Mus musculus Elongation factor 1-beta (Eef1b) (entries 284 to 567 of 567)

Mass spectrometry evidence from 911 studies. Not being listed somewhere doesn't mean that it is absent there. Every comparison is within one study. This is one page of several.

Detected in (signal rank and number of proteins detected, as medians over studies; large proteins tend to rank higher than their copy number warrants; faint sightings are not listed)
  striatum: #840 of 4700 (9 studies, middle half 620 to 1100)
  motor cortex: #560 of 2100 (1 study)
  bone marrow monocytes: #800 of 4100 (1 study)
  aortic root: #620 of 2400 (1 study)
  circle of Willis: #790 of 4000 (1 study)
  gastric epithelial cells: #820 of 4400 (1 study)
  mesangial cells: #740 of 3500 (1 study)
  lung endothelial cells: #380 of 900 (1 study)
  bone marrow-derived dendritic cells (Mus musculus with Murine coronavirus): #640 of 2600 (1 study)
  ventral mesencephalon: #490 of 1500 (1 study)
  naive CD8+ T cells: #900 of 4700 (2 studies, 670 to 1100)
  glomerular endothelial cells: #840 of 4000 (1 study)
  peritoneal mast cells: #920 of 4700 (1 study)
  hippocampal slice culture: #560 of 1800 (1 study)
  nucleus accumbens: #580 of 1900 (3 studies, 390 to 870)
  quadriceps muscle: #760 of 3100 (3 studies, 720 to 820)
  germinal vesicle oocytes: #840 of 3800 (2 studies, 610 to 1100)
  cornea (Mus musculus with Homo sapiens): #390 of 830 (1 study)
  abscess interface (Mus musculus with Staphylococcus aureus): #650 of 2200 (1 study)
  tendon: #760 of 3000 (2 studies, 380 to 1100)
  suprachiasmatic nucleus: #550 of 1500 (1 study)
  lens fiber cells: #680 of 2300 (1 study)
  embryonic heart ventricle: #320 of 500 (1 study)
  subcutaneous adipose tissue: #1100 of 6200 (2 studies, 1000 to 1200)
  amniotic fluid: #330 of 530 (1 study)
  ascites: #560 of 1500 (2 studies, 460 to 650)
  synovial fluid: #640 of 2000 (1 study)
  lacrimal gland: #560 of 1500 (1 study)
  cortical cultures (Mus musculus with Human alphaherpesvirus 1): #940 of 4100 (1 study)
  cornea: #470 of 1000 (2 studies, 380 to 560)
  lung tumor-derived cells: #630 of 1800 (1 study)
  caudate putamen: #590 of 1500 (1 study)
  Th2 cells: #1300 of 7200 (2 studies, 250 to 2400)
  colon absorptive progenitor cells: #630 of 1600 (1 study)
  cortical neurons (Mus musculus with West Nile virus): #1100 of 4800 (1 study)
  metaphase II oocytes: #640 of 1600 (1 study)
  colon crypt stem cells: #640 of 1600 (1 study)
  cardiac endothelial cells: #740 of 2100 (1 study)
  skeletal muscle endothelial cells: #450 of 810 (1 study)
  sperm: #1000 of 4200 (3 studies, 880 to 1100)
  bone marrow inflammatory monocytes: #1300 of 6700 (1 study)
  gonadal white adipose tissue: #530 of 1000 (1 study)
  hepatocellular carcinoma tumor: #550 of 1100 (1 study)
  superior mesenteric artery: #840 of 2400 (1 study)
  naive CD4+ T cells: #830 of 2300 (2 studies, 620 to 1000)
  kidney cortex: #720 of 1700 (2 studies, 680 to 760)
  flexor digitorum brevis muscle: #710 of 1700 (1 study)
  type II pneumocytes: #710 of 1600 (1 study)
  liver endothelial cells: #1100 of 4100 (1 study)
  liver-recruited macrophages: #1200 of 4600 (1 study)
  kidney (Mus musculus with Mouse kidney parvovirus): #830 of 2100 (1 study)
  heart endothelial cells: #520 of 820 (1 study)
  mixed forebrain culture: #1100 of 3300 (1 study)
  alveolar macrophages: #1200 of 4000 (1 study)
  right atrium: #1500 of 5500 (2 studies, 880 to 2000)
  ear dermis: #880 of 2000 (1 study)
  pulmonary artery smooth muscle cells: #940 of 2200 (1 study)
  aortic arch: #890 of 1900 (2 studies, 690 to 1100)
  medial prefrontal cortex: #1000 of 2400 (1 study)
  left atrium: #1500 of 5300 (2 studies, 830 to 2200)
  colon enterocytes: #810 of 1500 (1 study)
  urine: #940 of 2000 (1 study)
  cerebrospinal fluid: #1100 of 2500 (2 studies, 1000 to 1200)
  heart infarct border zone: #1200 of 2900 (1 study)
  EpH4 cells: #940 of 1800 (1 study)
  glomeruli: #2200 of 9700 (1 study)
  lung adenocarcinoma cells: #1700 of 5500 (1 study)
  colon secretory progenitor cells: #780 of 1100 (1 study)
  pancreatic ductal adenocarcinoma xenograft (Homo sapiens with Mus musculus): #1200 of 2800 (1 study)
  alveolar type 2 cells: #1400 of 3700 (1 study)
  back skin dermis: #1100 of 1900 (1 study)
  hippocampal graft (Homo sapiens with Mus musculus): #2300 of 7600 (1 study)
  Purkinje cells: #1500 of 2600 (1 study)
  cortical thymic epithelial cells: #1600 of 2900 (1 study)
  triceps brachii muscle: #1400 of 2000 (1 study)
  mammary xenograft tumor (Homo sapiens with Mus musculus): #2900 of 8100 (1 study)
  blood myeloid cells: #3200 of 6000 (1 study)

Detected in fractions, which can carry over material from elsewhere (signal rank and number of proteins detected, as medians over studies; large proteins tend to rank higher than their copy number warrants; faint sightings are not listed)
  embryonic fibroblasts, chromatin gradient fraction 3: #27 of 990 (1 study)
  iKras PDAC cells, OOPS organic phase: #79 of 2600 (1 study)
  embryonic stem cells, cytosol: #89 of 3300 (1 study)
  brain, peptide fraction (molecular weight cut-off filtrate): #40 of 630 (1 study)
  embryonic fibroblasts, chromatin gradient fraction 2: #70 of 1900 (1 study)
  stem cells, chromatin: #110 of 4300 (1 study)
  embryonic stem cells, nucleus: #120 of 4200 (3 studies, 120 to 130)
  J774 macrophages, light membranes: #110 of 3100 (1 study)
  frontal cortex, synaptosomes: #110 of 3000 (1 study)
  mesothelial cells, cytosol: #150 of 4200 (1 study)
  MC38 cells, culture medium: #100 of 1800 (1 study)
  C2C12 cells, cytoplasm: #210 of 6900 (1 study)
  cortical neuron soma, soma: #210 of 5800 (1 study)
  hepatic stellate cells, cytosol: #160 of 3100 (1 study)
  embryonic fibroblasts, chromatin gradient fraction 4: #130 of 1900 (1 study)
  pancreatic cancer cell lines, culture medium: #76 of 650 (1 study)
  liver, nuclear extract: #250 of 6500 (1 study)
  small intestinal epithelial cells, cytosol: #230 of 4900 (1 study)
  cancer-associated fibroblasts, culture medium: #190 of 3400 (1 study)
  inferior colliculus, synaptosome-enriched P2 fraction: #230 of 4700 (1 study)
  embryonic stem cells, nuclear extract: #200 of 3200 (2 studies, 62 to 340)
  MH-S cells, extracellular vesicles: #260 of 4300 (1 study)
  RAW264.7 cells, extracellular vesicles: #120 of 930 (1 study)
  lung, nuclear extract: #350 of 7400 (1 study)
  pancreatic cancer cells, culture medium: #220 of 2800 (1 study)
  bone marrow, cytoplasm: #360 of 7300 (1 study)
  hippocampus, soluble fraction: #160 of 1500 (1 study)
  pancreas, peptide fraction (molecular weight cut-off filtrate): #96 of 510 (1 study)
  fibroblasts, culture medium: #190 of 1900 (2 studies, 180 to 200)
  cerebral cortex, synaptic fraction: #190 of 1700 (1 study)
  Neuro-2a cells, soluble fraction: #170 of 1300 (1 study)
  cortical neurons, membranes: #210 of 1900 (1 study)
  kidney, nuclear extract: #400 of 7200 (1 study)
  embryonic fibroblasts, membranes: #300 of 3700 (1 study)
  embryonic fibroblasts, culture medium: #240 of 2300 (2 studies, 180 to 300)
  brain, nucleus: #280 of 3100 (1 study)
  cerebral cortex, cytosol: #460 of 8200 (1 study)
  bone marrow neutrophils, neutrophil extracellular traps (Mus musculus with SFTS virus): #330 of 4200 (1 study)
  cytotoxic T cells, culture medium: #180 of 1000 (1 study)
  GT1-7 cells, mitochondria: #330 of 3400 (1 study)
  forebrain, ribosome-enriched fraction: #110 of 400 (1 study)
  pancreas, soluble fraction: #360 of 4000 (1 study)
  astrocytes, culture medium: #330 of 3400 (1 study)
  bone marrow neutrophils, neutrophil extracellular traps: #420 of 4600 (1 study)
  brain, pericentric heterochromatin: #330 of 2800 (1 study)
  small intestinal epithelial cells, membranes: #500 of 6400 (1 study)
  hepatic stellate cells, membranes: #390 of 3900 (1 study)
  E0771 LM2 cells, plasma membrane: #360 of 3300 (1 study)
  liver, cytoplasm: #520 of 6600 (1 study)
  embryonic fibroblasts, cytoplasm: #290 of 2000 (1 study)
  hippocampus, cytosol: #580 of 7800 (1 study)
  Tm1 cells, culture medium: #200 of 940 (1 study)
  gonadal white adipocytes, culture medium: #550 of 6900 (1 study)
  brain endothelial cells, culture medium: #310 of 2000 (1 study)
  cortical cultures, culture medium (Mus musculus with Human alphaherpesvirus 1): #350 of 2600 (1 study)
  mesothelial cells, membranes: #540 of 6000 (1 study)
  Engelbreth-Holm-Swarm sarcoma, extracellular matrix: #280 of 1600 (1 study)
  cortical cultures, culture medium: #360 of 2500 (1 study)
  cerebral cortex, synaptosomes: #680 of 8100 (1 study)
  liver, membranes: #450 of 3500 (1 study)
  liver, post-nuclear supernatant: #480 of 3800 (1 study)
  retina photoreceptor segments, photoreceptor segments: #430 of 3000 (1 study)
  hepatocytes, culture medium: #290 of 1400 (1 study)
  skeletal muscle, cytosol: #300 of 1500 (1 study)
  dental epithelium, nucleus: #360 of 2000 (1 study)
  skeletal muscle, soluble fraction: #450 of 3100 (1 study)
  GT1-7 cells, light organelle pellet: #480 of 3500 (1 study)
  induced regulatory T cells, cell surface: #400 of 2400 (1 study)
  9091 pancreatic cancer cells, culture medium: #430 of 2700 (1 study)
  tail tendon, high salt/SDS extract: #280 of 1100 (1 study)
  pancreas, extracellular matrix-enriched fraction: #320 of 1200 (1 study)
  8661 pancreatic cancer cells, culture medium: #470 of 2600 (1 study)
  neocortex, 80S ribosomes: #450 of 2200 (1 study)
  SCLC cells, extracellular vesicles: #450 of 2300 (1 study)
  hippocampus, synaptosomes: #610 of 4000 (4 studies, 500 to 890)
  liver, extracellular vesicles: #370 of 1400 (1 study)
  lung, insoluble fraction: #450 of 2000 (1 study)
  bone marrow, membranes: #930 of 8500 (1 study)
  striatum, synaptosomes: #910 of 7800 (1 study)
  embryonic stem cells, mitotic chromosomes: #580 of 3100 (1 study)
  cultured cancer cell lines, extracellular vesicles: #390 of 1400 (1 study)
  retina outer nuclear layer, outer nuclear layer: #600 of 3200 (1 study)
  primary myoblasts, cytoplasm: #670 of 3800 (1 study)
  hippocampus, P2 membrane fraction: #580 of 2900 (1 study)
  primary hepatocytes, culture medium: #600 of 2900 (1 study)
  brown adipocytes, mitochondria: #650 of 3200 (1 study)
  pluripotent stem cells, chromatin: #860 of 5600 (1 study)
  C2C12 cells, nucleus: #900 of 5800 (1 study)
  brain, synaptic vesicles: #670 of 3100 (1 study)
  brain, mitochondria: #590 of 2400 (1 study)
  lung, soluble fraction: #540 of 1900 (1 study)
  cerebellum, synaptic membranes: #730 of 3000 (1 study)
  heart, decellularized extracellular matrix: #680 of 2600 (1 study)
  T-cell blasts, T-cell immunological synaptosomes: #790 of 3300 (1 study)
  liver, mitochondria: #740 of 2700 (1 study)
  brain endothelial cells, extracellular vesicles: #1000 of 4900 (1 study)
  gastrocnemius muscle, soluble fraction: #950 of 4300 (1 study)
  T-cell blasts, exosomes: #850 of 3100 (1 study)
  embryonic stem cells, chromatin: #1300 of 5700 (2 studies, 930 to 1600)
  brain microvessels, microvascular fragments: #1600 of 9100 (1 study)
  cortical neuron neurites, neurites: #1200 of 4500 (1 study)
  brain and spinal cord, myelin: #1200 of 4400 (1 study)
  retina, membranes: #1200 of 4200 (1 study)

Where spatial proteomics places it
  cytosol: RAW264.7 cells
  cytoplasm: liver

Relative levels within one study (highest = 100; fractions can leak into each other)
  blastocyst 100, morula 82, 2-cell embryo 51, 1-cell embryo 51, down to 8-cell embryo 44
  liver 100, brain 40, kidney 38
  thymus 100, spleen 66, lung 16, kidney 10
  BV-2 cells 100, cultured microglia 39, microglia 10
  liver 100, brain 56, kidney 52
  stomach 100, large intestine 94, subcutaneous white adipose tissue 91, small intestine 81, down to lung 41
  dorsal root ganglion 100, paw skin 37, dorsal spinal cord 19, sciatic nerve 12
  fractions of 4T1 cells: 2800 g pellet 100, large extracellular vesicles 85, blebbisomes 54, small extracellular vesicles 35, down to motile vesicles 14

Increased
  amniotic fluid of mouse fetuses; day 17 vs day 15: quantified only in day 17 (n=3)
  aorta segments of adult male Apoe-/- mice; angiotensin II infusion vs saline: 2x (n=48)
  aorta segments of adult male Ldlr-/- mice; angiotensin II infusion vs saline: 1.6x (n=48)
  primary B cells from mouse lymph nodes, activated in culture; LPS + IL-4 stimulation vs naive: 2.4x (n=3)
  primary B cells from mouse lymph nodes; activated vs naive: 5.9x (n=3)
  CD19+ B cells sorted from lymph nodes of adult C57BL/6 mice; LPS and IL-4 (24 h) vs naive: 4.1x (n=3)
  B cells purified from lymph nodes of adult C57BL/6 mice; anti-CD40 (40 h) vs naive: 2.6x (n=3)
  B cells purified from lymph nodes of adult C57BL/6 mice; anti-CD40 + IL-4 (40 h) vs naive: 3.5x (n=3)
  B cells purified from lymph nodes of adult C57BL/6 mice; anti-IgM (40 h) vs naive: 4.3x (n=3)
  B cells purified from lymph nodes of adult C57BL/6 mice; anti-IgM + anti-CD40 (40 h) vs naive: 4.6x (n=3); this study has 2 more such comparisons
  blastocysts from C57BL/6J female x PWK/PhJ male mice, cultured in vitro from 8-cell embryos vs full-grown oocytes of C57BL/6J female mice; blastocyst vs full-grown oocyte: 3.5x (n=2)
  naive CD4 T cells sorted from lymph nodes of mice; 24 h anti-CD3/CD28 activation vs resting, wild type: 2x (n=3)
  cochleae of male BALB/c mice vs cochleae of adult male BALB/c mice; neonatal vs normal-hearing adult: 2.1x (n=3)
  mouse E14Tg2a embryonic stem cells; serum/LIF steady state vs 2iL ground state: 1.7x (n=3)
  mouse E14Tg2a embryonic stem cells; 2iL to serum/LIF for 1 day vs 2iL: 1.7x (n=3)
  mouse E14Tg2a embryonic stem cells; 2iL to serum/LIF for 3 days vs 2iL: 1.5x (n=3)
  hearts of 26-day-old Bud23 fl/fl mice; Bud23 knockout (Mck-Cre) vs Cre-negative littermate control: 2.4x (n=3)
  heart tissue of mice; heterozygous Chchd10 mutant knock-in vs wild type: 1.7x (n=4)
  hearts of mice; AAV wild-type Rbm20 vs PBS, in wild-type mice: 1.3x (n=4)
  heart of mice fed regular chow or nicotinamide riboside chow; Taz knockout vs wild type, both on regular chow: 1.9x (n=6)
  inguinal white adipose tissue of adult male C57BL/6J mice; high-fat diet-induced obesity vs chow-fed control: 2.3x (n=5)
  intestinal epithelial cells isolated from the colon of mice; wild-type Citrobacter rodentium infection vs uninfected: 1.7x (n=2)
  extracellular vesicles from J774 mouse macrophage cultures; Coxiella burnetii infection vs uninfected: 1.9x
  mitochondria isolated from liver of adult C3H/HeJ mice; DEN-induced tumor vs nontumor tissue of DEN-treated mice: 3.8x (n=9)
  liver of C57BL/6N-background mice; Apc/Smad4 intestinal cancer cachexia vs wild-type littermates, females: 1.4x (n=2)
  liver of BALB/c nude mice; SEKI melanoma xenograft cachexia vs tumour-free controls, females: 1.4x (n=2)
  livers of adult female mice after 24 h fasting; hepatocyte Tsc1 knockout with RagA GTP vs wild type: 1.6x (n=4)
  mouse lung tumor-derived cells expressing Eml4-Alk variant 1; lorlatinib vs DMSO: 2x (n=4)
  cultured primary mouse mast cells; IL-4 vs untreated: 2x (n=4)
  cultured primary mouse mast cells; IgE and IL-4 vs untreated: 2.1x (n=4)
  cultured primary mouse mast cells; IL-4 and IL-33 vs untreated: 2.1x (n=4)
  cultured primary mouse mast cells; IgE, IL-4 and IL-33 vs untreated: 1.6x (n=4)
  mouse MBEC4 brain microvascular endothelial cells; low arginine vs normal arginine medium, both with DMSO: 1.6x (n=3)
  naive CD4+ T cells purified from spleens of mice; 24 h activation with anti-CD3/CD28 vs resting, young mice: 3.6x (n=3)
  mouse NIH-3T3 fibroblasts; valinomycin vs vehicle: 1.7x (n=3)
  right ventricle of mice; Pkp2 conditional knockout vs control: 1.6x (n=5)
  flow-sorted splenic CD4+ T cells from Plasmodium chabaudi-infected mice at day 6 of infection; activated (CD11a-positive) vs control (CD11a-negative) CD4+ T cells, in wild-type mice: 1.8x (n=3)
  flow-sorted splenic CD4+ T cells from Plasmodium chabaudi-infected mice at day 6 of infection; activated (CD11a-positive) vs control (CD11a-negative) CD4+ T cells, in P2rx7 knockout mice: 2.1x (n=3)
  superior mesenteric artery of 14-week-old mice; smooth muscle-specific LRP1 knockout vs wild type: 3.5x (n=4)

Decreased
  secreted proteins in concentrated culture supernatant of mouse 9091 pancreatic cancer cells; trametinib plus nintedanib (3 days) vs untreated: 1.5x (n=3)
  primary B cells from mouse lymph nodes, activated in culture; rapamycin vs no rapamycin, both with anti-IgM + anti-CD40 + IL-4: 1.5x (n=3)
  primary B cells from mouse lymph nodes; MYCi361 vs untreated, both activated: 1.8x (n=3)
  single pre-implantation mouse embryos; mTOR inhibitor (2 days) vs normal E4.5: 1.7x (n=5)
  single pre-implantation mouse embryos; mTOR inhibitor (5 days) vs normal E4.5: 1.7x (n=4)
  crude synaptic vesicle fraction from brains of mice; 3 months vs 1 month old, wild type: 1.6x (n=3)
  EpCAM+ colonic epithelial cells sorted from distal colon of C57BL/6 mice; CRM12 C. rodentium-attached cells (6 dpi) vs uninfected: 1.3x (n=3)
  EpCAM+ colonic epithelial cells sorted from distal colon of C57BL/6 mice; C. rodentium-attached vs non-attached cells, CRM12 infection at 6 dpi: 1.4x (n=3)
  mouse embryonic fibroblasts and early iPSC colonies during reprogramming with Yamanaka factors; CYLD-deficient vs wild-type, day 3 of reprogramming: 1.6x (n=3)
  mouse embryonic fibroblasts and early iPSC colonies during reprogramming with Yamanaka factors; CYLD-deficient vs wild-type, day 4 of reprogramming: 1.7x (n=3)
  chromatin purified by SPACE from 46C mouse embryonic stem cells; 2i + LIF medium vs serum + LIF medium: 1.9x (n=2)
  mouse E14 embryonic stem cells; mTOR inhibitor (24 h) vs untreated: 1.6x (n=3)
  mouse E14 embryonic stem cells; mTOR inhibitor (48 h) vs untreated: 2x (n=3)
  ultrapure mitochondria isolated from hearts of 17-week-old mice; Ssbp1 knockout vs control: 1.5x (n=5)
  neutrophils differentiated from mouse Hoxb8 cells for 4 days vs mouse Hoxb8 cell-derived progenitors, before differentiation; day 4 neutrophils vs day 0 progenitors, control cells: 2.5x (n=3)
  whole lenses of postnatal day 30 C57BL/6J mice vs whole lenses of postnatal day 1 C57BL/6J mice; postnatal day 30 vs postnatal day 1, wild type: 1.8x (n=3)
  pancreas of C57BL/6J mice; high-fat diet vs low-fat diet: 2.3x (n=12)
  serum-free conditioned medium of mouse RAW264.7 macrophage cells; DMXAA (4 h) vs DMSO: 1.5x (n=3)
  sciatic nerve of C57BL/6J mice; 14-week-old vs 4-week-old females: 1.6x (n=3)
  back skin of mice; old vs young: 1.3x (n=4)

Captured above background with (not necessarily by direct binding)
  streptavidin pull-downs from brainstem of adult mice; TH-Cre;Rosa26-TurboID biotinylated-protein pull-down vs wild-type without TurboID: 2.2x (n=3)
  streptavidin pull-downs of biotinylated proteins from BV-2 mouse microglia expressing TurboID alone vs streptavidin pull-downs of biotinylated proteins from untransduced BV-2 mouse microglia; TurboID-expressing cells vs untransduced cells, both with biotin and PBS: quantified only in TurboID PBS (n=3)
  BiCAP GFP-trap pull-downs of FAM134B1-Venus fragment complexes from C2C12 myotubes; doxycycline-induced V2 complementation vs no doxycycline: 2.2x (n=4)
  co-immunoprecipitates from cultured mouse hippocampal neurons (DIV 20); alpha-adducin pull-down vs control IgG: quantified only in adducin bait (n=2)
  streptavidin pull-downs of nuclear lysates from mouse embryonic stem cells expressing BASU-tagged constructs; CBX7-TAF3 dual reader-BASU pull-down vs nuclear BASU alone: 2.3x (n=4)
  anti-HDAC6 pull-downs from mouse fibroblast cells; HDAC6 pull-down in wild-type vs HDAC6 knockout cells, both treated with cytochalasin D: 2.2x (n=3)
  GFP-Trap pull-downs from N-WASP CRISPR knockout mouse KPC pancreatic cancer cells stably expressing GFP or GFP-N-WASP; GFP-N-WASP pull-down vs GFP alone, both stimulated with LPA for 15 min: 2.1x (n=3)
  anti-DDX41 or IgG immunoprecipitates from mouse retina; anti-DDX41 pull-down from wild-type vs IgG control pull-down: 59x (n=4)
  sciatic nerve axoplasm of mice, pulled down with biotinylated RNA; B2 SINE 5' fragment RNA pull-down vs biotin-only pull-down: 3.2x (n=3)

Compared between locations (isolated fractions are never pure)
  extracellular vesicles from mouse 4T1 breast cancer cells; MoVes vs small EVs: 2.2x lower (n=3)
  extracellular vesicles from mouse 4T1 breast cancer cells; MoVes vs large EVs: 6.9x lower (n=3)
  Mus musculus; GFP-positive interneurons vs GFP-negative cells, both sham: 1.5x lower (n=6)
  Mus musculus; dorsal spinal cord vs dorsal root ganglia: 4.7x lower (n=6)
  laser-capture microdissected regions of mouse small intestine; crypt region (Paneth cell-enriched) vs smooth muscle: 3.2x lower (n=3)
  Mus musculus nuclear extract; kidney vs liver, ZT4: 1.8x lower (n=3)
  Mus musculus nuclear extract; kidney vs liver, ZT7: 1.7x lower (n=3)
  Mus musculus nuclear extract; kidney vs liver, ZT10: 3.3x lower (n=3)
  Mus musculus; liver vs brain: 2.5x higher (n=2)
  Mus musculus; liver vs brain: 1.8x higher (n=2)
  Mus musculus membranes; lung vs liver: 1.8x higher (n=3)
  Mus musculus nuclear extract; lung vs liver, ZT7: 1.8x lower (n=3)
  Mus musculus; outer nuclear layer vs photoreceptor segments, in control mice: 1.7x lower (n=6)
  Mus musculus T-cell blasts; TIS vs parental cell lysate: 2.8x lower (n=3)
  Mus musculus T-cell blasts; exosomes vs parental cell lysate: 3.6x lower (n=3)

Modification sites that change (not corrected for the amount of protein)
  S106 phosphorylation (O70251): mouse 3T3-L1 adipocytes differentiated in culture; chronic insulin vs untreated, both insulin-stimulated: 1.9x higher (n=4)
  S106 phosphorylation (O70251): mouse 3T3-L1 adipocytes differentiated in culture; TNF vs untreated, both insulin-stimulated: 1.6x higher (n=4)
  S128 phosphorylation (O70251): ULK1/ULK2 double knockout mouse embryonic fibroblasts; HBSS starvation (1 h) vs fed DMEM, in ULK1-re-expressing cells: 2.5x higher (n=5)
  S128 phosphorylation (O70251): cultured hippocampal neurons from mouse embryos (DIV21); high KCl (56 mM, 5 min) vs low KCl (5.6 mM, 5 min): 1.5x higher (n=4)
  S83 phosphorylation (UID26893): mouse IB10 embryonic stem cells; 0.1 Gy X-rays vs unirradiated, 0.5 h after irradiation: 1.6x lower (n=6)
  S83 phosphorylation (O70251): hippocampus of adult male C57BL/6N mice; pilocarpine-induced status epilepticus vs mock treatment, both 4 h after, diazepam given to both: 1.8x higher (n=4)
  S83 phosphorylation (O70251): hippocampus of adult male C57BL/6N mice; pilocarpine-induced status epilepticus vs mock treatment, both 24 h after, diazepam given to both: 1.9x higher (n=4)
  S83 phosphorylation (O70251): quiescent primary lung fibroblasts from mice, grown to confluence in culture; 32 °C vs 37 °C, both in 350 mOsm/l medium: 1.5x lower (n=2)
  S90 phosphorylation (O70251): mouse 3T3-L1 adipocytes differentiated in culture; chronic insulin vs untreated, both insulin-stimulated: 1.6x higher (n=4)
  S90 phosphorylation (O70251): quiescent primary lung fibroblasts from mice, grown to confluence in culture; 32 °C vs 37 °C, both in 350 mOsm/l medium: 1.6x lower (n=2)
  T87 phosphorylation (O70251): mouse 3T3-L1 adipocytes differentiated in culture; TNF vs untreated, both insulin-stimulated: 4.7x higher (n=4)